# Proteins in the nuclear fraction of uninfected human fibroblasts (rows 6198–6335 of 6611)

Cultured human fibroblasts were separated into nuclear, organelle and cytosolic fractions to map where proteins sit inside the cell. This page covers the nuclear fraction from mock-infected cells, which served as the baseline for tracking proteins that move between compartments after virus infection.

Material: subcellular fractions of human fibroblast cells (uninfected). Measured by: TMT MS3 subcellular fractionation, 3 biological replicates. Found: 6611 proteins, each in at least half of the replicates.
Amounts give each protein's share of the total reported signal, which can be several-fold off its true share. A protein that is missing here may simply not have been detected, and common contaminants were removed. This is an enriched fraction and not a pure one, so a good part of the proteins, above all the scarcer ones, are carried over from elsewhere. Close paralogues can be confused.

JMY (Junction-mediating and -regulatory protein): 11 ppm, usual location: nucleus and cytoplasmic vesicle; RIC8B (Chaperone Ric-8B): 11 ppm, usual location: cytoplasm and cell cortex; EBAG9 (Receptor-binding cancer antigen expressed on SiSo cells): 11 ppm, usual location: Golgi; FBXO4 (F-box only protein 4): 11 ppm, usual location: cytoplasm; ALKBH1 (Nucleic acid dioxygenase ALKBH1): 11 ppm, usual location: nucleus and mitochondrion; SLC19A1 (Reduced folate transporter): 11 ppm, usual location: cell membrane and apical cell membrane; PTGES (Prostaglandin E synthase): 11 ppm, found in 2 of 3, usual location: membrane and cytoplasm; APOL6 (Apolipoprotein L6): 11 ppm, usual location: cytoplasm; GPBP1L1 (Vasculin-like protein 1): 11 ppm, usual location: nucleus; NADSYN1 (Glutamine-dependent NAD(+) synthetase): 11 ppm; CD82 (CD82 antigen): 11 ppm, found in 2 of 3, usual location: cell membrane and cytoplasmic vesicle; TMED8 (Protein TMED8): 11 ppm; OPA3 (Optic atrophy 3 protein): 11 ppm, found in 2 of 3, usual location: mitochondrion; RPAP2 (Putative RNA polymerase II subunit B1 CTD phosphatase RPAP2): 11 ppm, usual location: cytoplasm and nucleus; PRMT7 (Protein arginine N-methyltransferase 7): 11 ppm, found in 2 of 3, usual location: cytoplasm and cytosol; EVI2B (Protein EVI2B): 11 ppm, found in 2 of 3, usual location: membrane; RPP25L (Ribonuclease P protein subunit p25-like protein): 11 ppm, usual location: nucleus; HAUS2 (HAUS augmin-like complex subunit 2): 11 ppm, found in 2 of 3, usual location: cytoplasm and cytoskeleton.
USP25 (Ubiquitin carboxyl-terminal hydrolase 25): 11 ppm, usual location: cytoplasm and nucleus; PFDN4 (Prefoldin subunit 4): 11 ppm, usual location: nucleus and cytoplasm; GTF2A2 (Transcription initiation factor IIA subunit 2): 11 ppm, usual location: nucleus; TBC1D7 (TBC1 domain family member 7): 11 ppm, found in 2 of 3, usual location: lysosome and cytoplasmic vesicle; FEM1B (Protein fem-1 homolog B): 11 ppm, found in 2 of 3, usual location: cytoplasm and nucleus; GABARAPL1 (Gamma-aminobutyric acid receptor-associated protein-like 1): 11 ppm, usual location: cytoplasmic vesicle and autophagosome; PPP2R5A (Serine/threonine-protein phosphatase 2A 56 kDa regulatory subunit alpha isoform): 11 ppm, usual location: cytoplasm and nucleus; ADCY6 (Adenylate cyclase type 6): 11 ppm, found in 2 of 3, usual location: cell membrane and cell projection; RWDD4 (RWD domain-containing protein 4): 11 ppm; SRXN1 (Sulfiredoxin-1): 11 ppm, usual location: cytoplasm; DYM (Dymeclin): 11 ppm, usual location: cytoplasm and Golgi; DENND1A (DENN domain-containing protein 1A): 10 ppm, found in 2 of 3, usual location: cytoplasmic vesicle and clathrin-coated vesicle membrane; METTL5 (rRNA N(6)-adenosine-methyltransferase METTL5): 10 ppm, found in 2 of 3, usual location: nucleus and presynapse; HECA (Headcase protein homolog): 10 ppm; POMGNT2 (Protein O-linked-mannose beta-1,4-N-acetylglucosaminyltransferase 2): 10 ppm, found in 2 of 3, usual location: endoplasmic reticulum; CRLF3 (Cytokine receptor-like factor 3): 10 ppm, usual location: cytoplasm; EFS (Embryonal Fyn-associated substrate): 10 ppm, found in 2 of 3; DDHD2 (Triacylglycerol hydrolase DDHD2): 10 ppm, usual location: cytoplasm and cytosol.
AP1S2 (AP-1 complex subunit sigma-2): 10 ppm, usual location: Golgi and cytoplasmic vesicle membrane; CEBPD (CCAAT/enhancer-binding protein delta): 10 ppm, usual location: nucleus; LRRC1 (Leucine-rich repeat-containing protein 1): 10 ppm, found in 2 of 3, usual location: cytoplasm and membrane; WDR53 (WD repeat-containing protein 53): 10 ppm; CCHCR1 (Coiled-coil alpha-helical rod protein 1): 10 ppm, usual location: cytoplasm and nucleus; PYCARD (Apoptosis-associated speck-like protein containing a CARD): 10 ppm, usual location: cytoplasm and inflammasome; PRPS1L1 (Ribose-phosphate pyrophosphokinase 3): 10 ppm; BMAL1 (Basic helix-loop-helix ARNT-like protein 1): 10 ppm, found in 2 of 3, usual location: nucleus and cytoplasm; PPP1R35 (Protein phosphatase 1 regulatory subunit 35): 10 ppm, usual location: cytoplasm and cytoskeleton; DENND6A (Protein DENND6A): 10 ppm, usual location: recycling endosome and cytoplasm; LETM2 (LETM1 domain-containing protein LETM2, mitochondrial): 10 ppm, usual location: mitochondrion; RAB11FIP2 (Rab11 family-interacting protein 2): 10 ppm, usual location: cell projection and phagocytic cup; BLOC1S2 (Biogenesis of lysosome-related organelles complex 1 subunit 2): 10 ppm, usual location: cytoplasm and cytoskeleton; KLHDC10 (Kelch domain-containing protein 10): 10 ppm, usual location: nucleus and cytoplasm; TMEM167B (Protein kish-B): 10 ppm, found in 2 of 3, usual location: Golgi; MKNK1 (MAP kinase-interacting serine/threonine-protein kinase 1): 10 ppm, usual location: cytoplasm and nucleus; ACYP2 (Acylphosphatase-2): 10 ppm; GRIK2 (Glutamate receptor ionotropic, kainate 2): 10 ppm, usual location: cell membrane and postsynaptic cell membrane.
LENG9 (Leukocyte receptor cluster member 9): 10 ppm; RPS6KB2 (Ribosomal protein S6 kinase beta-2): 10 ppm, usual location: cytoplasm and nucleus; IL7R (Interleukin-7 receptor subunit alpha): 10 ppm, found in 2 of 3, usual location: cell membrane and secreted; FAM133A (Protein FAM133A): 10 ppm; AGFG2 (Arf-GAP domain and FG repeat-containing protein 2): 10 ppm; C7orf25 (UPF0415 protein C7orf25): 10 ppm; TRAF3IP2 (E3 ubiquitin ligase TRAF3IP2): 10 ppm; GGA2 (ADP-ribosylation factor-binding protein GGA2): 9.9 ppm, usual location: Golgi and endosome membrane; EIF1AD (Probable RNA-binding protein EIF1AD): 9.9 ppm, usual location: nucleus; HIVEP1 (Zinc finger protein 40): 9.9 ppm, usual location: nucleus and cytoplasm; SLC7A6OS (Probable RNA polymerase II nuclear localization protein SLC7A6OS): 9.9 ppm, usual location: cytoplasm and nucleus; CTH (Cystathionine gamma-lyase): 9.9 ppm, usual location: cytoplasm; POU2F2 (POU domain, class 2, transcription factor 2): 9.9 ppm, found in 2 of 3, usual location: cytoplasm and nucleus; PIAS2 (E3 SUMO-protein ligase PIAS2): 9.9 ppm, usual location: nucleus and pml body; DNAJB5 (DnaJ homolog subfamily B member 5): 9.8 ppm; KYAT1 (Kynurenine--oxoglutarate transaminase 1): 9.8 ppm, usual location: cytoplasm and cytosol; CSF1 (Macrophage colony-stimulating factor 1): 9.8 ppm, usual location: cell membrane and secreted; ACAP3 (Arf-GAP with coiled-coil, ANK repeat and PH domain-containing protein 3): 9.8 ppm.
SEMA3B (Semaphorin-3B): 9.8 ppm, found in 2 of 3, usual location: secreted and endoplasmic reticulum; OSBP2 (Oxysterol-binding protein 2): 9.8 ppm, usual location: membrane and cytoplasmic vesicle; C6orf47 (Uncharacterized protein C6orf47): 9.8 ppm; NDOR1 (NADPH-dependent diflavin oxidoreductase 1): 9.8 ppm, found in 2 of 3, usual location: cytoplasm and perinuclear region; NUDT19 (Acyl-coenzyme A diphosphatase NUDT19): 9.7 ppm, found in 2 of 3, usual location: peroxisome; C15orf40 (UPF0235 protein C15orf40): 9.7 ppm, found in 2 of 3; EVA1B (Protein eva-1 homolog B): 9.7 ppm, usual location: membrane; PTPRJ (Receptor-type tyrosine-protein phosphatase eta): 9.7 ppm, found in 2 of 3, usual location: cell membrane and cell projection; PEX6 (Peroxisomal ATPase PEX6): 9.7 ppm, usual location: cytoplasm and cytosol; PRIMPOL (DNA-directed primase/polymerase protein): 9.7 ppm, usual location: nucleus and mitochondrion; QPCTL (Glutaminyl-peptide cyclotransferase-like protein): 9.6 ppm, usual location: Golgi; SLC43A3 (Equilibrative nucleobase transporter 1): 9.6 ppm, usual location: basolateral cell membrane; STK38L (Serine/threonine-protein kinase 38-like): 9.6 ppm, usual location: cytoplasm and cytoskeleton; WIPI1 (WD repeat domain phosphoinositide-interacting protein 1): 9.6 ppm, usual location: Golgi and endosome; KATNIP (Katanin-interacting protein): 9.6 ppm, usual location: cytoplasm and cytoskeleton; CLEC3B (Tetranectin): 9.5 ppm, usual location: secreted; ANKRD31 (Ankyrin repeat domain-containing protein 31): 9.5 ppm, usual location: nucleus and chromosome; DEPDC5 (GATOR1 complex protein DEPDC5): 9.5 ppm, usual location: lysosome and cytoplasm.
LTBR (Tumor necrosis factor receptor superfamily member 3): 9.5 ppm, usual location: membrane; NARF (Nuclear prelamin A recognition factor): 9.4 ppm, found in 2 of 3, usual location: nucleus; TRAPPC2L (Trafficking protein particle complex subunit 2-like protein): 9.4 ppm, usual location: cytoplasm and perinuclear region; VPS26C (Vacuolar protein sorting-associated protein 26C): 9.4 ppm, usual location: endosome; BORCS7 (BLOC-1-related complex subunit 7): 9.4 ppm, usual location: lysosome; CEP76 (Centrosomal protein of 76 kDa): 9.3 ppm, usual location: cytoplasm and cytoskeleton; TPD52L1 (Tumor protein D53): 9.3 ppm; CAB39L (Calcium-binding protein 39-like): 9.3 ppm; B3GNT9 (UDP-GlcNAc:betaGal beta-1,3-N-acetylglucosaminyltransferase 9): 9.3 ppm, found in 2 of 3, usual location: Golgi; PHKG2 (Phosphorylase b kinase gamma catalytic chain, liver/testis isoform): 9.3 ppm; UNC119 (Protein unc-119 homolog A): 9.3 ppm, usual location: cytoplasm and cytoskeleton; CPNE7 (Copine-7): 9.3 ppm, usual location: cytoplasm and nucleus; PJA2 (E3 ubiquitin-protein ligase Praja-2): 9.3 ppm, usual location: cytoplasm and cell membrane; FAM167A (Protein FAM167A): 9.3 ppm, found in 2 of 3; DSTYK (Dual serine/threonine and tyrosine protein kinase): 9.2 ppm, usual location: cytoplasm and cell membrane; TTC31 (Tetratricopeptide repeat protein 31): 9.2 ppm; ESPL1 (Separin): 9.2 ppm, usual location: cytoplasm and nucleus; FBXW8 (F-box/WD repeat-containing protein 8): 9.2 ppm, usual location: cytoplasm and perinuclear region.
PLSCR1 (Phospholipid scramblase 1): 9.1 ppm, usual location: cell membrane and nucleus; PUSL1 (tRNA pseudouridine synthase-like 1): 9.1 ppm, found in 2 of 3; ENTPD7 (Ectonucleoside triphosphate diphosphohydrolase 7): 9.1 ppm, usual location: cytoplasmic vesicle membrane; RAB7B (Ras-related protein Rab-7b): 9.1 ppm, usual location: late endosome and lysosome; SGIP1 (SH3-containing GRB2-like protein 3-interacting protein 1): 9.1 ppm, found in 2 of 3, usual location: membrane and clathrin-coated pit; CKB (Creatine kinase B-type): 9.1 ppm, usual location: cytoplasm and cytosol; TECPR1 (Tectonin beta-propeller repeat-containing protein 1): 9.1 ppm, usual location: cytoplasmic vesicle and autophagosome membrane; MZT1 (Mitotic-spindle organizing protein 1): 9.1 ppm, usual location: cytoplasm and cytoskeleton; LZTR1 (Leucine-zipper-like transcriptional regulator 1): 9 ppm, usual location: endomembrane system and recycling endosome; MTFMT (Methionyl-tRNA formyltransferase, mitochondrial): 9 ppm, usual location: mitochondrion; CDK14 (Cyclin-dependent kinase 14): 9 ppm, found in 2 of 3, usual location: cell membrane and cytoplasm; SGSM3 (Small G protein signaling modulator 3): 9 ppm, usual location: cytoplasm; FHIP1B (FHF complex subunit HOOK-interacting protein 1B): 9 ppm; KIAA1549 (UPF0606 protein KIAA1549): 9 ppm, found in 2 of 3, usual location: membrane and cell projection; UBAC1 (Ubiquitin-associated domain-containing protein 1): 9 ppm, usual location: cytoplasm; RIT1 (GTP-binding protein Rit1): 8.9 ppm, usual location: cell membrane; MTMR14 (Phosphatidylinositol-3,5-bisphosphate 3-phosphatase MTMR14): 8.9 ppm, usual location: cytoplasm; ADAM23 (Disintegrin and metalloproteinase domain-containing protein 23): 8.9 ppm, found in 2 of 3, usual location: cell membrane and secreted.
KIZ (Centrosomal protein kizuna): 8.9 ppm, usual location: cytoplasm and cytoskeleton; SNX15 (Sorting nexin-15): 8.9 ppm, usual location: cytoplasm and membrane; BLOC1S6 (Biogenesis of lysosome-related organelles complex 1 subunit 6): 8.9 ppm, usual location: cytoplasm and membrane; SFT2D2 (Vesicle transport protein SFT2B): 8.8 ppm, usual location: membrane; USP54 (Ubiquitin carboxyl-terminal hydrolase 54): 8.8 ppm; TEPSIN (AP-4 complex accessory subunit Tepsin): 8.8 ppm, usual location: Golgi and cytoplasmic vesicle; SELENOO (Protein adenylyltransferase SelO, mitochondrial): 8.8 ppm, usual location: mitochondrion; B3GALT6 (Beta-1,3-galactosyltransferase 6): 8.8 ppm, usual location: Golgi; KHNYN (Protein KHNYN): 8.7 ppm; PPOX (Protoporphyrinogen oxidase): 8.7 ppm, found in 2 of 3, usual location: mitochondrion; EREG (Proepiregulin): 8.7 ppm, found in 2 of 3, usual location: secreted and extracellular space; PHLPP2 (PH domain leucine-rich repeat-containing protein phosphatase 2): 8.7 ppm, usual location: cytoplasm and membrane.